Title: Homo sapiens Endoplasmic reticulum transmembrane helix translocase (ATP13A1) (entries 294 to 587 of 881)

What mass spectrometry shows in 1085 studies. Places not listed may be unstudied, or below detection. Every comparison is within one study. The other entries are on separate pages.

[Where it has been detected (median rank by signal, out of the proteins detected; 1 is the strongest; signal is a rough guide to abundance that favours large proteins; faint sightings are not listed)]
- CD8+ CAR-T cells  no. 1900 of 6400 (1 study)
- N/TERT keratinocytes  no. 1600 of 4700 (1 study)
- HLE-B3 cells  no. 1600 of 4600 (1 study)
- MCF-7 cells  no. 1700 of 5300 (24 studies, middle half 1400 to 2300)
- epithelium overlying fibroblastic foci  no. 1200 of 2500 (1 study)
- podocytes  no. 1300 of 2900 (1 study)
- SNU-387 cells  no. 1900 of 6300 (2 studies, 150 to 3600)
- SW1990 cells  no. 2000 of 7000 (1 study)
- TT cells  no. 2100 of 8100 (1 study)
- C3A cells  no. 1400 of 3400 (1 study)
- T47D cells  no. 1800 of 5600 (5 studies, 680 to 2600)
- thyroid gland  no. 1500 of 4100 (2 studies, 1400 to 1600)
- esophagus  no. 1600 of 4600 (4 studies, 1300 to 1800)
- Mast97 cells  no. 2200 of 8700 (1 study)
- RKO cells  no. 1800 of 5900 (7 studies, 1300 to 2300)
- MDA-MB-435 cells  no. 1100 of 2000 (1 study)
- colon organoids  no. 1800 of 5400 (2 studies, 1200 to 2300)
- breast tumor  no. 1500 of 4100 (7 studies, 720 to 2000)
- pancreatic islets  no. 1600 of 4700 (3 studies, 580 to 2500)
- epidermis  no. 1000 of 1900 (1 study)
- brain  no. 1800 of 5700 (2 studies)
- OV81.2 cells  no. 2000 of 7200 (1 study)
- BJ-5ta cells  no. 1900 of 6400 (1 study)
- lung tumor  no. 1700 of 4700 (5 studies, 810 to 2600)
- SK-MEL-2 cells  no. 2200 of 8000 (1 study)
- RMG-1 cells  no. 1200 of 2500 (1 study)
- SNU-C5 cells  no. 2200 of 8000 (1 study)
- nasal epithelium ALI culture (Homo sapiens with Severe acute respiratory syndrome coronavirus 2)  no. 1600 of 4300 (1 study)
- intestine  no. 1200 of 2600 (1 study)
- A549 cells (Homo sapiens with Severe acute respiratory syndrome coronavirus 2)  no. 1900 of 6000 (2 studies, 1400 to 2300)
- CuFi-5 cells  no. 1500 of 3700 (1 study)
- monocyte-derived dendritic cells  no. 1100 of 2100 (1 study)
- bronchial epithelial cells (Homo sapiens with Severe acute respiratory syndrome-related coronavirus)  no. 1800 of 5400 (1 study)
- lung adenocarcinoma cells  no. 2100 of 7100 (2 studies, 2000 to 2100)
- giant cell tumor of bone cells  no. 2100 of 7000 (1 study)
- myotubes  no. 1500 of 3700 (2 studies, 790 to 2200)
- SKM-1 cells  no. 1900 of 6000 (1 study)
- DKFZ-BT66 cells  no. 1900 of 5700 (1 study)
- colon  no. 1600 of 4400 (6 studies, 1100 to 2700)
- Caco-2 cells  no. 1800 of 5200 (5 studies, 1700 to 3300)
- low-grade serous ovarian carcinoma cell lines  no. 1800 of 5500 (1 study)
- MNT-1 cells  no. 1900 of 5800 (2 studies, 1200 to 2600)
- NCI-H1975 cells  no. 1800 of 5500 (2 studies, 1600 to 2100)
- IGROV1 cells  no. 1800 of 5200 (1 study)
- cardiac microtissue  no. 1400 of 3300 (1 study)
- skin fibroblasts  no. 1600 of 4100 (9 studies, middle half 1500 to 2300)
- skeletal muscle myotubes  no. 1500 of 3400 (2 studies, 780 to 2100)
- osteosarcoma cells  no. 2100 of 7100 (1 study)
- T24 cells  no. 1900 of 5700 (3 studies, 1200 to 2900)
- LP-1 cells  no. 2300 of 8100 (1 study)
- foreskin fibroblasts  no. 1800 of 5100 (2 studies, 1500 to 2100)
- oral squamous cell carcinoma  no. 1700 of 4600 (1 study)
- H1975 cells  no. 1400 of 3000 (1 study)
- induced neurons  no. 1900 of 5900 (5 studies, 1300 to 2000)
- A549 cells  no. 2000 of 6500 (23 studies, middle half 1700 to 2400)
- HT-29 cells  no. 2200 of 7500 (5 studies, 1600 to 2700)
- KCNR cells  no. 2400 of 8700 (1 study)
- PLB-985 cells  no. 1900 of 5900 (1 study)
- pancreatic stroma  no. 1100 of 2000 (1 study)
- 3D bone model  no. 1500 of 3300 (1 study)
- iPSC-derived neurons  no. 2100 of 6800 (6 studies, 1100 to 2300)
- HEK293T cells (Homo sapiens with Severe acute respiratory syndrome coronavirus 2)  no. 1800 of 5200 (1 study)
- bronchial epithelial cells (Homo sapiens with Severe acute respiratory syndrome coronavirus 2)  no. 1900 of 5400 (1 study)
- jejunal enteroids  no. 2100 of 6700 (1 study)
- platelets  no. 1500 of 3500 (4 studies, 710 to 2600)
- patient-derived tumoroids  no. 2100 of 6600 (1 study)
- neural stem cells  no. 2300 of 8400 (2 studies, 2200 to 2500)
- THP-1 cells (Homo sapiens with Semliki Forest virus)  no. 1800 of 4900 (1 study)
- intermediate monocytes  no. 1600 of 4100 (1 study)
- HFFF2 cells (Homo sapiens with Human betaherpesvirus 5)  no. 2100 of 6800 (1 study)
- CD34+ bone marrow cells  no. 1600 of 4100 (1 study)
- A2780 cells  no. 2100 of 6300 (2 studies, 2000 to 2100)
- LM2 cells  no. 2200 of 7400 (1 study)
- iPSC-derived myoblasts  no. 2000 of 5700 (1 study)
- nasal epithelium ALI culture  no. 1700 of 4300 (1 study)
- T-ALL cells  no. 2200 of 7500 (1 study)
- brown adipocytes  no. 1400 of 3100 (1 study)
- CHME3 cells  no. 1600 of 3800 (1 study)
- HFF-1 cells  no. 1800 of 4700 (4 studies, 1100 to 2200)
- liver metastasis  no. 2200 of 7000 (1 study)
- telencephalic organoids  no. 2000 of 5900 (1 study)
- kidney organoids  no. 1700 of 4200 (1 study)
- small airway  no. 1300 of 2600 (1 study)
- CD4+ CAR-T cells  no. 1900 of 5100 (1 study)
- skin organoid epidermis  no. 2200 of 7100 (1 study)
- coronary artery smooth muscle cells  no. 1600 of 3600 (2 studies, 1500 to 1700)
- MDA-MB-231 cells  no. 1900 of 5000 (24 studies, middle half 1500 to 2800)
- activated CD4+ T cells  no. 1600 of 3400 (1 study)
- cerebral organoids  no. 2100 of 6100 (6 studies, 1400 to 3600)
- HBEC3-KT cells  no. 1800 of 4600 (1 study)
- tumor pericytes  no. 2000 of 5600 (1 study)
- blood outgrowth endothelial cells  no. 2400 of 8300 (1 study)
- GP2d cells  no. 2100 of 6200 (1 study)
- MAST109 cells  no. 2500 of 8700 (1 study)
- olfactory mucosa  no. 1600 of 3300 (1 study)
- pancreatic duct-like organoids  no. 1900 of 5200 (2 studies, 1500 to 2400)
- lung  no. 2000 of 5300 (6 studies, 450 to 2600)
- MCF10A cells  no. 2000 of 5600 (9 studies, middle half 1700 to 2200)
- metastatic pancreatic ductal adenocarcinoma tumor  no. 2300 of 7000 (1 study)
- leukemic stem/progenitor cells  no. 2400 of 7800 (1 study)
- metastatic tumor  no. 1200 of 2100 (1 study)
- SK-MEL-147 cells  no. 2400 of 8000 (1 study)
- HepG2 cells  no. 2100 of 5800 (21 studies, middle half 1800 to 2700)
- RS4;11 cells  no. 2100 of 5800 (1 study)
- AML cells  no. 2100 of 5800 (4 studies, 350 to 2900)
- kidney  no. 1800 of 4200 (4 studies, 1200 to 2000)
- B-ALL cells  no. 1200 of 1800 (1 study)
- Jurkat cells  no. 2200 of 6500 (12 studies, middle half 1800 to 2400)
- LPS141 cells  no. 2500 of 8200 (1 study)
- DAOY cells  no. 2300 of 7000 (1 study)
- epithelial cells  no. 1500 of 2900 (1 study)
- H226 cells  no. 1600 of 3100 (1 study)
- iPSC-derived cardioids  no. 1900 of 4600 (1 study)
- neuroepithelial stem cells  no. 1600 of 3200 (1 study)
- LS174T cells  no. 2200 of 6000 (1 study)
- articular chondrocytes  no. 2400 of 7200 (1 study)
- SCaBER cells  no. 2100 of 5400 (1 study)
- liver  no. 2000 of 4900 (15 studies, middle half 1600 to 2500)
- HEK293 cells  no. 2300 of 6600 (39 studies, middle half 1800 to 2800)
- vertebra bone marrow  no. 2100 of 5400 (1 study)
- HFF-1 cells (Homo sapiens with Monkeypox virus)  no. 1600 of 3000 (1 study)
- induced regulatory T cells  no. 1700 of 3500 (1 study)
- trophectoderm stem cells  no. 1500 of 3000 (1 study)
- naive pluripotent stem cells  no. 1900 of 4300 (1 study)
- SW620 cells  no. 2300 of 6800 (3 studies, 2100 to 2600)
- mobilized peripheral blood CD34+ cells  no. 2600 of 8300 (1 study)
- liver endothelial cells  no. 2600 of 8400 (1 study)
- colorectal tumor  no. 1800 of 4000 (5 studies, 1500 to 2800)
- HEL92.1.7 cells  no. 2200 of 5800 (1 study)
- blood platelets  no. 1700 of 3700 (2 studies, 1600 to 1900)
- AMO-1 cells  no. 2100 of 5300 (1 study)
- iPSC-derived cardiomyocytes  no. 2300 of 6400 (4 studies, 1700 to 3200)
- JHOC-5 cells  no. 2400 of 6900 (2 studies, 1400 to 3400)
- low-density neutrophils  no. 1700 of 3200 (1 study)
- cardiac endothelial cells  no. 2700 of 8400 (1 study)
- DLD-1 cells  no. 2000 of 4600 (7 studies, 910 to 3200)
- MD55A3 cells  no. 2600 of 7700 (1 study)
- OECM-1 cells  no. 2400 of 6700 (1 study)
- RCC4 cells  no. 2300 of 6300 (1 study)
- SiHa cells (Homo sapiens with Human papillomavirus type 16)  no. 1800 of 3900 (1 study)
- H1299 cells  no. 2500 of 7300 (3 studies, 2100 to 2700)
- trophoblast stem cells  no. 2100 of 5200 (2 studies, 1200 to 3100)
- iPSC-derived dopaminergic neurons  no. 2800 of 8800 (1 study)
- urothelial tumor cells  no. 1800 of 3700 (1 study)
- endothelial colony forming cells  no. 2700 of 8300 (1 study)
- K562 cells  no. 2500 of 6900 (17 studies, middle half 2000 to 3100)
- HEK293A cells  no. 2000 of 4400 (1 study)
- aortic endothelial cells  no. 2300 of 6100 (2 studies, 1900 to 2800)
- tumor-associated macrophages  no. 2000 of 4700 (2 studies, 1200 to 2800)
- CaOV3 cells  no. 2100 of 5000 (1 study)
- T-REx-293 cells  no. 2500 of 7100 (2 studies, 2000 to 3000)
- B cells  no. 2100 of 4900 (2 studies, 1500 to 2700)
- pancreatic β-like cell spheroids  no. 1500 of 2400 (1 study)
- skin  no. 1900 of 4100 (6 studies, 1800 to 2700)
- primary hepatocytes  no. 2200 of 5400 (2 studies, 2100 to 2300)
- HEK293 Flp-In cells  no. 2800 of 8400 (1 study)
- pancreatic tumor stroma  no. 1300 of 1900 (1 study)
- breast  no. 2400 of 6600 (2 studies, 2300 to 2600)
- LM3 cells  no. 2200 of 5300 (1 study)
- adrenal gland  no. 2400 of 6300 (3 studies, 2100 to 2700)
- stem cell-derived cerebral organoids  no. 2300 of 5600 (1 study)
- hippocampal graft (Homo sapiens with Mus musculus)  no. 2700 of 7600 (1 study)
- cytotrophoblast progenitor cells  no. 1600 of 2900 (1 study)
- low-grade serous ovarian cancer cells  no. 1800 of 3400 (1 study)
- Flp-In T-REx 293 cells  no. 2800 of 8300 (1 study)
- coronary artery endothelial cells  no. 2100 of 4800 (1 study)
- pluripotent stem cells  no. 2300 of 5600 (1 study)
- alveolar type 2 epithelial cells  no. 1600 of 2600 (1 study)
- OKF6/TERT1 cells  no. 2000 of 4100 (1 study)
- HCT116 cells  no. 2400 of 6000 (25 studies, middle half 2000 to 2600)
- amniotic fluid cells  no. 1600 of 2700 (1 study)
- iPSC-derived podocytes  no. 1800 of 3400 (1 study)
- OMM2.5 cells  no. 1800 of 3400 (1 study)
- OVCAR-3 cells  no. 2900 of 8700 (2 studies, 2800 to 3000)
- KGN cells  no. 2000 of 4100 (3 studies, 1200 to 2700)
- PNT1A cells  no. 2300 of 5300 (1 study)
- brain microvascular endothelial cells  no. 2200 of 4900 (5 studies, 1700 to 2700)
- pelvis bone marrow  no. 2300 of 5500 (1 study)
- T cells  no. 2100 of 4400 (5 studies, 1900 to 2500)
- adipocytes  no. 1900 of 3700 (2 studies, 820 to 3000)
- intrahepatic cholangiocarcinoma cell lines  no. 1600 of 2700 (1 study)
- fibroblastic foci  no. 1600 of 2700 (1 study)
- jejunal enterocytes  no. 2500 of 6200 (1 study)
- MOLT-4 cells  no. 2300 of 5600 (2 studies, 2300 to 2400)
- SGBS preadipocytes  no. 1600 of 2600 (1 study)
- chronic lymphocytic leukemia cells  no. 1900 of 3800 (3 studies, 1700 to 1900)
- LN-229 cells  no. 1700 of 2900 (1 study)
- JeKo-1 cells  no. 2300 of 5500 (1 study)
- colorectal adenoma  no. 2300 of 5200 (2 studies, 2000 to 2600)
- prostate cancer cells  no. 2700 of 7100 (3 studies, 630 to 3500)
- AGS cells  no. 2300 of 5300 (3 studies, 2200 to 3000)
- high-grade glioma  no. 2100 of 4600 (1 study)
- thoracic aorta  no. 2600 of 6800 (1 study)
- Burkitt lymphoma tumor  no. 2200 of 4900 (1 study)
- Ramos cells  no. 2600 of 6600 (3 studies, 2000 to 4000)
- bone marrow stromal stem cells  no. 1900 of 3700 (1 study)
- endothelial cells  no. 2100 of 4300 (1 study)
- kidney endothelial cells  no. 2900 of 8500 (1 study)
- blood neutrophils  no. 2000 of 3800 (7 studies, 1300 to 2900)
- iPS cells  no. 2000 of 3800 (4 studies, 1800 to 2000)
- UT-7 cells  no. 2500 of 5900 (1 study)
- tonsil  no. 2300 of 5000 (1 study)
- dermal lymphatic endothelial cells  no. 2200 of 4600 (1 study)
- HepaRG cells  no. 1500 of 2200 (2 studies, 1400 to 1600)
- lung endothelial cells  no. 3000 of 8500 (1 study)
- iPSC-derived cardiomyocyte differentiation culture  no. 2100 of 4400 (1 study)
- melanoma  no. 2800 of 7300 (3 studies, 800 to 4500)
- hepatocytes  no. 2200 of 4800 (4 studies, 1500 to 3100)
- VCaP cells  no. 2600 of 6300 (2 studies, 2300 to 2800)
- HEK293T cells  no. 2600 of 6200 (31 studies, middle half 2000 to 3200)
- ileum  no. 2000 of 3500 (1 study)
- Huh1 cells  no. 2500 of 5900 (2 studies, 1400 to 3700)
- GAMG cells  no. 2800 of 7000 (2 studies, 2500 to 3000)
- NBL-S cells  no. 2100 of 3900 (1 study)
- skull bone marrow  no. 2200 of 4300 (1 study)
- MelJuSo cells  no. 2400 of 5000 (2 studies, 1200 to 3500)
- colon goblet cells  no. 2700 of 6800 (1 study)
- IMR-90 cells  no. 2900 of 7500 (1 study)
- dentate gyrus  no. 2300 of 4900 (1 study)
- sperm  no. 2400 of 5000 (4 studies, 1800 to 3200)
- HFF cells infected with parasites (Toxoplasma gondii with Homo sapiens)  no. 2100 of 4000 (1 study)
- neuroblastoma cells  no. 2100 of 3800 (1 study)
- perirhinal cortex  no. 2300 of 4900 (1 study)
- brain endothelial cells  no. 3100 of 8500 (1 study)
- cardiac fibroblasts  no. 1700 of 2400 (1 study)
- OE19 cells  no. 1900 of 3200 (1 study)
- CA1 region of hippocampus  no. 2500 of 5300 (1 study)
- KYSE-270 cells  no. 3100 of 8300 (1 study)
- glioma stem cells  no. 3100 of 8500 (2 studies, 1800 to 4500)
- glioblastoma tumor  no. 1900 of 3100 (1 study)
- MDA-MB-415 cells  no. 2200 of 4000 (1 study)
- skin-derived mast cells  no. 2200 of 4100 (1 study)
- SW480 cells  no. 2800 of 6900 (7 studies, 2200 to 5000)
- pheochromocytoma cells  no. 2100 of 3600 (1 study)
- NCI-H838 cells  no. 1900 of 3100 (1 study)
- transplanted colon organoids  no. 2400 of 4700 (1 study)
- neutrophils  no. 2000 of 3200 (3 studies, 780 to 2700)
- endometrium  no. 2200 of 4000 (1 study)
- aortic valve  no. 2100 of 3800 (1 study)
- naive T cells  no. 2600 of 5400 (1 study)
- HK-2 cells  no. 2400 of 4600 (2 studies, 1600 to 3100)
- olfactory neuroepithelial cells  no. 1900 of 2900 (1 study)
- dermal microvascular endothelial cells  no. 2900 of 6700 (2 studies, 1400 to 4400)
- CD8+ T cell clones  no. 1900 of 2800 (1 study)
- RPTEC/TERT1 cells  no. 2200 of 4000 (1 study)
- stem cell-derived islets  no. 2400 of 4700 (1 study)
- H460 cells  no. 2400 of 4800 (2 studies, 2000 to 2900)
- myoblasts  no. 2100 of 3400 (1 study)
- lung microvascular endothelial cells  no. 2400 of 4600 (1 study)
- white matter  no. 2900 of 6900 (1 study)
- sputum  no. 1800 of 2600 (1 study)
- jejunal mucosa  no. 2900 of 6400 (1 study)
- trophectoderm-like cells  no. 3300 of 8600 (1 study)
- frontal cortex  no. 2300 of 4100 (1 study)
- MEG-01 cells  no. 3000 of 7300 (2 studies, 2500 to 3600)
- ABC-1 cells  no. 2100 of 3300 (1 study)
- SU-DIPGXIII cells  no. 1800 of 2600 (1 study)
- SK-N-BE(2)-C cells  no. 2500 of 4700 (1 study)
- pluripotent stem cell-derived neurons  no. 2300 of 4100 (1 study)
- keratinocytes  no. 2300 of 4000 (5 studies, 1400 to 2600)
- Huh-7 Lunet cells  no. 1900 of 2700 (1 study)
- entorhinal cortex  no. 2500 of 4800 (1 study)
- sonicate fluid  no. 1900 of 2700 (1 study)
- myoblasts (Homo sapiens with Zika virus)  no. 2100 of 3300 (1 study)
- A549-ACE2 cells  no. 2700 of 5700 (3 studies, 1300 to 3100)
- HepAD38 cells  no. 2400 of 4400 (1 study)
- hippocampus  no. 2600 of 5000 (2 studies, 2200 to 2900)
- BT40 cells  no. 2500 of 4600 (1 study)
- HMC3 cells  no. 3300 of 8100 (2 studies, 2800 to 3800)
- H4 neuroglioma cells  no. 2100 of 3500 (1 study)
- MOLT-16 cells  no. 2100 of 3400 (1 study)
- HCT-15 cells  no. 2700 of 5400 (1 study)
- monocytes  no. 2000 of 3000 (3 studies, 1200 to 2400)
- hepatocyte spheroids  no. 2100 of 3200 (3 studies, 1700 to 2200)
- HPAF-II cells  no. 2600 of 4900 (1 study)
- COR-L24 cells  no. 3400 of 8500 (1 study)
- A549-ACE2 cells (Homo sapiens with Severe acute respiratory syndrome-related coronavirus)  no. 2800 of 5700 (1 study)
- double-positive cells  no. 2800 of 5800 (1 study)
- anterior lens capsule  no. 2700 of 5500 (1 study)
- VL-17A cells  no. 2900 of 6100 (1 study)
- Ewing sarcoma cells  no. 3200 of 7300 (1 study)
- neurons  no. 2800 of 5800 (1 study)
- muscle-tendon tissue  no. 2100 of 3000 (1 study)
- memory T cells  no. 2800 of 5500 (1 study)
- LX-2 cells  no. 3200 of 7300 (2 studies, 2600 to 3900)
- choroid plexus organoids  no. 3000 of 6300 (1 study)
- NT2-D1 cells  no. 2600 of 4800 (1 study)
- brainstem organoids  no. 2100 of 3000 (1 study)
- QH cells  no. 2300 of 3500 (1 study)
- vertebra  no. 2900 of 5700 (1 study)
- A549-ACE2 cells (Homo sapiens with Severe acute respiratory syndrome coronavirus 2)  no. 2900 of 5700 (3 studies, 1500 to 2900)
- pancreatic cancer cell lines  no. 2300 of 3500 (1 study)
- ES-2 cells  no. 2600 of 4800 (1 study)
- cultured adipocytes  no. 3000 of 6000 (1 study)